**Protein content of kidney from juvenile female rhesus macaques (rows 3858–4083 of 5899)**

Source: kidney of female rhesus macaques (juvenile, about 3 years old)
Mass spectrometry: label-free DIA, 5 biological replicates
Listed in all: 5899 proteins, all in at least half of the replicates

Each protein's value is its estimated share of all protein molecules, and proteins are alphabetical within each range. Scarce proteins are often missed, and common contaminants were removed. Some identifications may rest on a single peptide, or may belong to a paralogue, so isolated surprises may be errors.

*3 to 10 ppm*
id	name
A0A1D5Q215	
A0A1D5Q3P4	
A0A1D5Q3X8	
A0A1D5Q4D0	
A0A1D5Q8B0	
A0A1D5QAG2	
A0A1D5QBR3	
A0A1D5QIS2	
A0A1D5QM68	
A0A1D5QSL0	
A0A1D5QTZ1	
A0A1D5QUA2	
A0A1D5QUD4	
A0A1D5QXW7	
A0A1D5QZA0	
A0A1D5QZN6	
A0A1D5R2V6	
A0A1D5R6S6	
A0A1D5R6V8	
A0A1D5R8N0	
A0A1D5RDF7	
A0A1D5RDG2	
ABCD1	ATP binding cassette subfamily D member 1
ACSL3	long-chain-fatty-acid--CoA ligase
ACTA1	Actin, alpha skeletal muscle
ACTR10	Actin-related protein 10
AGFG1	Arf-GAP domain and FG repeat-containing protein 1
AQP11	Aquaporin
ARFGAP3	ADP-ribosylation factor GTPase-activating protein 3
ARHGEF12	Rho guanine nucleotide exchange factor 12
ATG16L1	Autophagy-related protein 16-1
ATG9A	Autophagy-related protein 9
B4GALT1	Beta-1,4-galactosyltransferase
B4GALT5	glucosylceramide beta-1,4-galactosyltransferase
BET1	BET1 homolog
C12orf23	Transmembrane protein 263
C14H11orf98	Integrator complex subunit 5
C1S	Complement C1s subcomponent
CARM1	Histone-arginine methyltransferase CARM1
CAVIN2	Caveolae associated protein 2
CCDC9	Coiled-coil domain containing 9
CD82	Tetraspanin
CDC23	Cyclosome subunit 8
CDHR5	Cadherin-related family member 5
CDKN2C	Cyclin-dependent kinase 4 inhibitor C
CFAP410	Cilia- and flagella-associated protein 410
CHMP4A	Transmembrane 9 superfamily member
CKAP4	Cytoskeleton-associated protein 4
CLDN3	Claudin
CNOT4	CCR4-NOT transcription complex subunit 4
COG6	Conserved oligomeric Golgi complex subunit 6
CPXM2	Inactive carboxypeptidase-like protein X2
CUL1	Cullin-1
DCAF7	DDB1- and CUL4-associated factor 7
DCUN1D1	DCN1-like protein
DDX28	ATP-dependent RNA helicase
DFFA	DNA fragmentation factor subunit alpha
DGUOK	Deoxyguanosine kinase
DYNC2LI1	Cytoplasmic dynein 2 light intermediate chain 1
DYNLRB2	Dynein light chain roadblock-type 2
EGK_00105	45 kDa calcium-binding protein
EGK_00820	Metalloendopeptidase OMA1, mitochondrial
EGK_00954	DBIRD complex subunit ZNF326
EGK_02132	Translin-associated protein X
EGK_02484	E3 ubiquitin-protein ligase
EGK_04022	Selenocysteine-specific elongation factor
EGK_06629	Nuclear pore complex protein Nup98-Nup96
EGK_09827	WD repeat-containing protein 18
EGK_10584	Small ribosomal subunit protein uS12m
EGK_12556	GP-PDE domain-containing protein
EGK_13027	Synaptic vesicle membrane protein VAT-1-like protein-like protein
EGK_13748	Large ribosomal subunit protein bL32m
EGK_13899	Thrombospondin type-1 domain-containing protein 7A
EGK_14326	Retinoic acid receptor responder protein 2
EGK_14743	Anaphylatoxin-like domain-containing protein
EGK_14763	Antigen peptide transporter 2
EGK_17576	Cytosolic iron-sulfur assembly component 2A
EGK_18436	Protein sel-1 homolog 1
EGK_18655	Beta-defensin 1
EGK_19372	Cleavage and polyadenylation specificity factor subunit 1
EGK_19519	Peptide-methionine (R)-S-oxide reductase
EGK_19708	Catechol O-methyltransferase domain-containing protein 1
EGK_20888	Cullin-4B
EGK_21153	Phosphatidylinositol-glycan-specific phospholipase D
ELAC2	Zinc phosphodiesterase ELAC protein 2
ENPP4	Bis(5'-adenosyl)-triphosphatase ENPP4
F6QTW0	
F6S235	
F6S2N2	
F6SC78	
F6T381	
F6V343	
F6V6S9	
F6W422	
F6W9R6	
F6WHG3	
F6XBW2	
F6YUM0	
F6ZV06	
F7A818	
F7B2W8	
F7BLV9	
F7E9W2	
F7FKQ9	
F7FQQ0	
F7FXP9	
F7G3M3	
F7GKC7	
F7GSE6	
F7GZB2	
F7HIK9	
FASTKD5	FAST kinase domains 5
FERMT3	FERM domain containing kindlin 3
FHL3	Four and a half LIM domains protein 3
FIP1L1	receptor protein-tyrosine kinase
FKBP15	peptidylprolyl isomerase
GANC	Glucosidase alpha, neutral C
GBP6	Guanylate binding protein family member 6
GNPNAT1	Glucosamine 6-phosphate N-acetyltransferase
GPALPP1	GPALPP motifs-containing protein 1
HECTD3	E3 ubiquitin-protein ligase HECTD3
HNRNPLL	Heteroous nuclear ribonucleoprotein L like
HSPBP1	Hsp70-binding protein 1
IGFBP5	Insulin-like growth factor-binding protein 5
ITFG1	Integrin alpha FG-GAP repeat containing 1
ITGA5	Integrin alpha-5
ITGB5	Integrin beta
ITLN1	Intelectin 1
ITPR1	Inositol 1,4,5-trisphosphate receptor
KCNJ10	ATP-sensitive inward rectifier potassium channel 10
KDM1A	Lysine-specific histone demethylase
KIAA1191	Putative monooxygenase p33MONOX
KIAA1217	Sickle tail protein homolog isoform 1
KLC2	Kinesin light chain
LARP4	La ribonucleoprotein 4
LOC100425060	Single Ig IL-1-related receptor
LOC720399	3-keto-steroid reductase/17-beta-hydroxysteroid dehydrogenase 7
LRRC32	Transforming growth factor beta activator LRRC32
MACROD2	Mono-ADP ribosylhydrolase 2
MAPK14	Mitogen-activated protein kinase 14
MBD3	Cytochrome b-c1 complex subunit 10
MBLAC2	Acyl-coenzyme A thioesterase MBLAC2
METTL9	Methyltransferase 9, His-X-His N1(pi)-histidine
MFGE8	Lactadherin isoform a
MIA3	Transport and Golgi organization protein 1 homolog
MICU1	Calcium uptake protein 1, mitochondrial
MPRIP	Myosin phosphatase Rho-interacting protein
MRC1	Macrophage mannose receptor 1
MRPL34	Large ribosomal subunit protein bL34m
MRPS14	28S ribosomal protein S14, mitochondrial
MTDH	Metadherin
MTO1	5-taurinomethyluridine-[tRNA] synthase subunit MTO1, mitochondrial
MVD	Diphosphomevalonate decarboxylase
NAA25	N-alpha-acetyltransferase 25, NatB auxiliary subunit
NCOA5	Nuclear receptor coactivator 5
NIF3L1	NIF3-like protein 1
NQO2	Ribosyldihydronicotinamide dehydrogenase [quinone]
NT5DC1	5'-nucleotidase domain-containing protein 1
PAK4	non-specific serine/threonine protein kinase
PCIF1	mRNA (2'-O-methyladenosine-N(6)-)-methyltransferase
PDE8A	Phosphodiesterase
PDGFRB	Platelet-derived growth factor receptor beta
PGM5	Phosphoglucomutase 5
PHKA2	Phosphorylase b kinase regulatory subunit
PLEKHF1	Pleckstrin homology domain-containing family F member 1
PLEKHG3	Pleckstrin homology and RhoGEF domain containing G3
PLSCR4	Phospholipid scramblase
PLXDC2	Plexin domain containing 2
PNKD	Probable thioesterase PNKD
POGZ	Pogo transposable element with ZNF domain
POLDIP3	Polymerase delta-interacting protein 3
PON2	Paraoxonase
PPP1CC	Serine/threonine-protein phosphatase
PRC1	Protein regulator of cytokinesis 1
PRPF31	U4/U6 small nuclear ribonucleoprotein Prp31
PSMB10	Proteasome subunit beta
PSMD10	26S proteasome non-ATPase regulatory subunit 10
PTEN	Phosphatidylinositol 3,4,5-trisphosphate 3-phosphatase and dual-specificity protein phosphatase PTEN
Q9GLR2	Demidefensin-3
RAB22A	RAB22A, member RAS onco family
RAB34	Ras-related protein Rab-34
RAB3IL1	RAB3A interacting protein like 1
RABGAP1	Rab GTPase-activating protein 1
RABL2B	RAB, member of RAS onco family like 2B
RANBP6	Ran-binding protein 6
RHAG	Ammonium transporter Rh type A
RHOB	Rho-related GTP-binding protein RhoB
RRAD	GTP-binding protein RAD
RUSF1	RUS family member 1
S100A13	Protein S100-A13
SCAMP1	Secretory carrier-associated membrane protein
SCARB1	Scavenger receptor class B member 1
SEC61B	Protein transport protein Sec61 subunit beta
SEPTIN6	Septin
SHOC2	Leucine-rich repeat protein SHOC-2
SKIC2	Superkiller complex protein 2
SLC12A7	Solute carrier family 12 member 7
SLC22A13	Solute carrier family 22 member 13
SMARCA1	SWI/SNF related, matrix associated, actin dependent regulator of chromatin, subfamily a, member 1
SMARCE1	SWI/SNF-related matrix-associated actin-dependent regulator of chromatin subfamily E member 1
SMPD1	Sphingomyelin phosphodiesterase
SPAG9	C-Jun-amino-terminal kinase-interacting protein 4
SPON1	Spondin-1
SQSTM1	Sequestosome-1
STON1	Stonin-1
STRN	Striatin
STYXL1	Serine/threonine/tyrosine interacting like 1
SUN1	Sad1 and UNC84 domain containing 1
SYNE2	Nesprin-2
TCN2	Transcobalamin-2
TFCP2L1	Transcription factor CP2 like 1
TRIM21	E3 ubiquitin-protein ligase TRIM21
TRMU	Mitochondrial tRNA-specific 2-thiouridylase 1
TRPM4	Transient receptor potential cation channel subfamily M member 4
UBE3A	Ubiquitin-protein ligase E3A
USE1	Vesicle transport protein USE1
VASN	Vasorin
VASP	Vasodilator stimulated phosphoprotein
VIPAS39	Spermatogenesis-defective protein 39 homolog
VPS51	Vacuolar protein sorting-associated protein 51 homolog
WDR11	WD repeat-containing protein 11
WIPF1	WAS/WASL interacting protein family member 1
WRNIP1	ATPase WRNIP1
XPC	p125
YBX3	Y-box binding protein 3
YY1	YY1 transcription factor